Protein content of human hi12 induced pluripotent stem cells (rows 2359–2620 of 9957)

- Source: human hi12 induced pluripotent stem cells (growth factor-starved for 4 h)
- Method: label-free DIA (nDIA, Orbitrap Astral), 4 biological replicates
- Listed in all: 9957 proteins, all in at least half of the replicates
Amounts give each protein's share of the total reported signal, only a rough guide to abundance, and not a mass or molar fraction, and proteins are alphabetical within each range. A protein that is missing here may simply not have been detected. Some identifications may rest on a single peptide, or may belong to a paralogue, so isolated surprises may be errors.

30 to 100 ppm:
- AAMDC Mth938 domain-containing protein
- AATF Protein AATF
- ABCB7 Iron-sulfur clusters transporter ABCB7, mitochondrial
- ABCD3 ATP-binding cassette sub-family D member 3
- ABHD10 Palmitoyl-protein thioesterase ABHD10, mitochondrial
- ACBD3 Golgi resident protein GCP60
- ACOT1 Acyl-coenzyme A thioesterase 1
- ACOT9 Acyl-coenzyme A thioesterase 9, mitochondrial
- ADAM10 Disintegrin and metalloproteinase domain-containing protein 10
- ADI1 Acireductone dioxygenase
- ADISSP Adipose-secreted signaling protein
- ADPRS ADP-ribosylhydrolase ARH3
- AFG2A ATPase family gene 2 protein homolog A
- AHCTF1 Protein ELYS
- AKR1C1 Aldo-keto reductase family 1 member C1
- ALDH1A2 Retinal dehydrogenase 2
- ANXA4 Annexin A4
- AP1M2 AP-1 complex subunit mu-2
- ARL5B ADP-ribosylation factor-like protein 5B
- ARL8A ADP-ribosylation factor-like protein 8A
- ARMCX2 Armadillo repeat-containing X-linked protein 2
- ASAH1 Acid ceramidase
- ATF1 Cyclic AMP-dependent transcription factor ATF-1
- ATL2 Atlastin-2
- ATL3 Atlastin-3
- BCAS2 Pre-mRNA-splicing factor SPF27
- CBL E3 ubiquitin-protein ligase CBL
- CCDC134 Coiled-coil domain-containing protein 134
- CD47 Leukocyte surface antigen CD47
- CDIPT CDP-diacylglycerol--inositol 3-phosphatidyltransferase
- CDK12 Cyclin-dependent kinase 12
- CDK16 Cyclin-dependent kinase 16
- CENPV Centromere protein V
- CHD8 Chromodomain-helicase-DNA-binding protein 8
- CHMP2B Charged multivesicular body protein 2b
- CHMP5 Charged multivesicular body protein 5
- CHP1 Calcineurin B homologous protein 1
- CLPB Mitochondrial disaggregase
- CMBL Carboxymethylenebutenolidase homolog
- CNOT3 CCR4-NOT transcription complex subunit 3
- COPS7B COP9 signalosome complex subunit 7b
- CPD Carboxypeptidase D
- CPVL Probable serine carboxypeptidase CPVL
- DCTD Deoxycytidylate deaminase
- DCUN1D5 DCN1-like protein 5
- DDX20 Probable ATP-dependent RNA helicase DDX20
- DDX49 Probable ATP-dependent RNA helicase DDX49
- DDX51 ATP-dependent RNA helicase DDX51
- DDX56 Probable ATP-dependent RNA helicase DDX56
- DENR Density-regulated protein
- DHFR Dihydrofolate reductase
- DIP2B Disco-interacting protein 2 homolog B
- DLG1 Disks large homolog 1
- DNPH1 5-hydroxymethyl-dUMP N-hydrolase
- DNTTIP2 Deoxynucleotidyltransferase terminal-interacting protein 2
- DST Dystonin
- DUSP3 Dual specificity protein phosphatase 3
- EIF2AK4 eIF-2-alpha kinase GCN2
- EIF2B4 Translation initiation factor eIF2B subunit delta
- EPCAM Epithelial cell adhesion molecule
- EPN1 Epsin-1
- ERC1 ELKS/Rab6-interacting/CAST family member 1
- ESYT2 Extended synaptotagmin-2
- EXOSC10 Exosome complex component 10
- EXOSC7 Exosome complex component RRP42
- FADS2 Acyl-CoA 6-desaturase
- FAM136A Protein FAM136A
- FHL3 Four and a half LIM domains protein 3
- FKBP5 Peptidyl-prolyl cis-trans isomerase FKBP5
- GAA Lysosomal alpha-glucosidase
- GATAD2B Transcriptional repressor p66-beta
- GEMIN4 Gem-associated protein 4
- GNA11 Guanine nucleotide-binding protein subunit alpha-11
- GNAO1 Guanine nucleotide-binding protein G(o) subunit alpha
- GNAQ Guanine nucleotide-binding protein G(q) subunit alpha
- GNS N-acetylglucosamine-6-sulfatase
- GOLGA2 Golgin subfamily A member 2
- GOLPH3L Golgi phosphoprotein 3-like
- GOLT1B Vesicle transport protein GOT1B
- GOPC Golgi-associated PDZ and coiled-coil motif-containing protein
- GPKOW G-patch domain and KOW motifs-containing protein
- GSS Glutathione synthetase
- GTF2A1 Transcription initiation factor IIA subunit 1
- GTF2F1 General transcription factor IIF subunit 1
- GTF3C3 General transcription factor 3C polypeptide 3
- GTF3C4 General transcription factor 3C polypeptide 4
- GTPBP1 GTP-binding protein 1
- GYS1 Glycogen [starch] synthase, muscle
- HGH1 Protein HGH1 homolog
- IARS2 Isoleucine--tRNA ligase, mitochondrial
- IDH3A Isocitrate dehydrogenase [NAD] subunit alpha, mitochondrial
- IDH3B Isocitrate dehydrogenase [NAD] subunit beta, mitochondrial
- ISOC2 Isochorismatase domain-containing protein 2
- ITGAV Integrin alpha-V
- ITM2C Integral membrane protein 2C
- ITPK1 Inositol-tetrakisphosphate 1-kinase
- ITSN1 Intersectin-1
- IWS1 Protein IWS1 homolog
- KIF20A Kinesin-like protein KIF20A
- KNTC1 Kinetochore-associated protein 1
- LDAH Lipid droplet-associated hydrolase
- LEFTY1 Left-right determination factor 1
- LEMD3 Inner nuclear membrane protein Man1
- LEO1 RNA polymerase-associated protein LEO1
- LMF2 Lipase maturation factor 2
- LPCAT1 Lysophosphatidylcholine acyltransferase 1
- LRBA Lipopolysaccharide-responsive and beige-like anchor protein
- LRRFIP1 Leucine-rich repeat flightless-interacting protein 1
- LRWD1 Leucine-rich repeat and WD repeat-containing protein 1
- LSR Lipolysis-stimulated lipoprotein receptor
- MAIP1 m-AAA protease-interacting protein 1, mitochondrial
- MAPK14 Mitogen-activated protein kinase 14
- MAVS Mitochondrial antiviral-signaling protein
- MBD2 Methyl-CpG-binding domain protein 2
- MCFD2 Multiple coagulation factor deficiency protein 2
- MCU Calcium uniporter protein, mitochondrial
- MINPP1 Multiple inositol polyphosphate phosphatase 1
- MLH1 DNA mismatch repair protein Mlh1
- MMGT1 ER membrane protein complex subunit 5
- MMS19 MMS19 nucleotide excision repair protein homolog
- MMUT Methylmalonyl-CoA mutase, mitochondrial
- MORF4L1 Mortality factor 4-like protein 1
- MRFAP1 MORF4 family-associated protein 1
- MRI1 Methylthioribose-1-phosphate isomerase
- MRM3 rRNA methyltransferase 3, mitochondrial
- MRPL16 Large ribosomal subunit protein uL16m
- MRPL23 Large ribosomal subunit protein uL23m
- MRPL24 Large ribosomal subunit protein uL24m
- MRPL40 Large ribosomal subunit protein mL40
- MRPL44 Large ribosomal subunit protein mL44
- MRPL47 Large ribosomal subunit protein uL29m
- MTA1 Metastasis-associated protein MTA1
- MTOR Serine/threonine-protein kinase mTOR
- MTX2 Metaxin-2
- MYADM Myeloid-associated differentiation marker
- MYO1E Unconventional myosin-Ie
- NCBP2 Nuclear cap-binding protein subunit 2
- NDUFA11 NADH dehydrogenase [ubiquinone] 1 alpha subcomplex subunit 11
- NDUFAF2 NADH dehydrogenase [ubiquinone] 1 alpha subcomplex assembly factor 2
- NDUFS4 NADH dehydrogenase [ubiquinone] iron-sulfur protein 4, mitochondrial
- NELFE Negative elongation factor E
- NEMF Ribosome quality control complex subunit NEMF
- NLE1 Notchless protein homolog 1
- NME3 Nucleoside diphosphate kinase 3
- NOC4L Nucleolar complex protein 4 homolog
- NOL6 Nucleolar protein 6
- NOP53 Ribosome biogenesis protein NOP53
- NOSIP Nitric oxide synthase-interacting protein
- NRBP1 Nuclear receptor-binding protein
- NUDT1 Oxidized purine nucleoside triphosphate hydrolase
- NUMB Protein numb homolog
- NUP210 Nuclear pore membrane glycoprotein 210
- NUP43 Nucleoporin Nup43
- NUP58 Nucleoporin p58/p45
- NXF1 Nuclear RNA export factor 1
- OPA1 Dynamin-like GTPase OPA1, mitochondrial
- PCID2 PCI domain-containing protein 2
- PCM1 Pericentriolar material 1 protein
- PDCD4 Programmed cell death protein 4
- PEF1 Peflin
- PELO Protein pelota homolog
- PIGT GPI-anchor transamidase component PIGT
- PIK3C3 Phosphatidylinositol 3-kinase catalytic subunit type 3
- PLBD2 Putative phospholipase B-like 2
- PLOD3 Multifunctional procollagen lysine hydroxylase and glycosyltransferase LH3
- PLP2 Proteolipid protein 2
- POGLUT2 Protein O-glucosyltransferase 2
- POLR1E DNA-directed RNA polymerase I subunit RPA49
- POLR2H DNA-directed RNA polymerases I, II, and III subunit RPABC3
- POU2F1 POU domain, class 2, transcription factor 1
- PPIE Peptidyl-prolyl cis-trans isomerase E
- PPP1R2B Protein phosphatase inhibitor 2 family member B
- PPP2R1B Serine/threonine-protein phosphatase 2A 65 kDa regulatory subunit A beta isoform
- PPP2R5E Serine/threonine-protein phosphatase 2A 56 kDa regulatory subunit epsilon isoform
- PPP4C Serine/threonine-protein phosphatase 4 catalytic subunit
- PPP6C Serine/threonine-protein phosphatase 6 catalytic subunit
- PRKAR1A cAMP-dependent protein kinase type I-alpha regulatory subunit
- PRPF38B Pre-mRNA-splicing factor 38B
- PSMD10 26S proteasome non-ATPase regulatory subunit 10
- PSME4 Proteasome activator complex subunit 4
- PTGR1 Prostaglandin reductase 1
- PXN Paxillin
- RAB13 Ras-related protein Rab-13
- RAB3GAP1 Rab3 GTPase-activating protein catalytic subunit
- RABIF Guanine nucleotide exchange factor MSS4
- RALA Ras-related protein Ral-A
- RAP1GDS1 Rap1 GTPase-GDP dissociation stimulator 1
- RBFOX2 RNA binding protein fox-1 homolog 2
- RBM27 RNA-binding protein 27
- RBM5 RNA-binding protein 5
- RCL1 RNA 3'-terminal phosphate cyclase-like protein
- RER1 Protein RER1
- RIDA 2-iminobutanoate/2-iminopropanoate deaminase
- RIPK1 Receptor-interacting serine/threonine-protein kinase 1
- RMDN3 Regulator of microtubule dynamics protein 3
- RNF20 E3 ubiquitin-protein ligase BRE1A
- ROCK2 Rho-associated protein kinase 2
- RPA2 Replication protein A 32 kDa subunit
- RPRD1A Regulation of nuclear pre-mRNA domain-containing protein 1A
- RRAS Ras-related protein R-Ras
- RSL24D1 Probable ribosome biogenesis protein RLP24
- RTCA RNA 3'-terminal phosphate cyclase
- SCLY Selenocysteine lyase
- SEC62 Translocation protein SEC62
- SFT2D3 Vesicle transport protein SFT2C
- SH3GL3 Endophilin-A3
- SHPK Sedoheptulokinase
- SLC25A22 Mitochondrial glutamate carrier 1
- SLC39A14 Metal cation symporter ZIP14
- SMARCD3 SWI/SNF-related matrix-associated actin-dependent regulator of chromatin subfamily D member 3
- SMARCE1 SWI/SNF-related matrix-associated actin-dependent regulator of chromatin subfamily E member 1
- SNAP29 Synaptosomal-associated protein 29
- SNX12 Sorting nexin-12
- SNX9 Sorting nexin-9
- SOD2 Superoxide dismutase [Mn], mitochondrial
- SPAG9 C-Jun-amino-terminal kinase-interacting protein 4
- SPIN1 Spindlin-1
- SPTLC1 Serine palmitoyltransferase 1
- SPTLC2 Serine palmitoyltransferase 2
- STRBP Spermatid perinuclear RNA-binding protein
- STRN3 Striatin-3
- SUCLG1 Succinate--CoA ligase [ADP/GDP-forming] subunit alpha, mitochondrial
- SWAP70 Switch-associated protein 70
- SYAP1 Synapse-associated protein 1
- SYNJ2BP Synaptojanin-2-binding protein
- TBC1D15 TBC1 domain family member 15
- TBCC Tubulin-specific chaperone C
- TGOLN2 Trans-Golgi network integral membrane protein 2
- THUMPD3 tRNA (guanine(6)-N(2))-methyltransferase THUMP3
- TIMM23 Mitochondrial import inner membrane translocase subunit Tim23
- TIMM9 Mitochondrial import inner membrane translocase subunit Tim9
- TMA16 Translation machinery-associated protein 16
- TMEM126A Transmembrane protein 126A
- TMEM70 Transmembrane protein 70, mitochondrial
- TMEM97 Sigma intracellular receptor 2
- TNFRSF8 Tumor necrosis factor receptor superfamily member 8
- TOMM34 Mitochondrial import receptor subunit TOM34
- TPP1 Tripeptidyl-peptidase 1
- TRAM1 Translocating chain-associated membrane protein 1
- TRAPPC4 Trafficking protein particle complex subunit 4
- TRIM22 E3 ubiquitin-protein ligase TRIM22
- TRIM33 E3 ubiquitin-protein ligase TRIM33
- TRIP12 E3 ubiquitin-protein ligase TRIP12
- TXNDC9 Thioredoxin domain-containing protein 9
- UAP1 UDP-N-acetylhexosamine pyrophosphorylase
- UAP1L1 UDP-N-acetylhexosamine pyrophosphorylase-like protein 1
- UBA5 Ubiquitin-like modifier-activating enzyme 5
- UBE3A Ubiquitin-protein ligase E3A
- UBFD1 Ubiquitin domain-containing protein UBFD1
- UBXN7 UBX domain-containing protein 7
- UPF2 Regulator of nonsense transcripts 2
- USP15 Ubiquitin carboxyl-terminal hydrolase 15
- USP8 Ubiquitin carboxyl-terminal hydrolase 8
- UTP4 U3 small nucleolar RNA-associated protein 4 homolog
- UTRN Utrophin
- VAV2 Guanine nucleotide exchange factor VAV2
- VIL1 Villin-1
- VPS4A Vacuolar protein sorting-associated protein 4A
- WAC WW domain-containing adapter protein with coiled-coil
- WDR12 Ribosome biogenesis protein WDR12
- YRDC Threonylcarbamoyl-AMP synthase
- ZCCHC8 Zinc finger CCHC domain-containing protein 8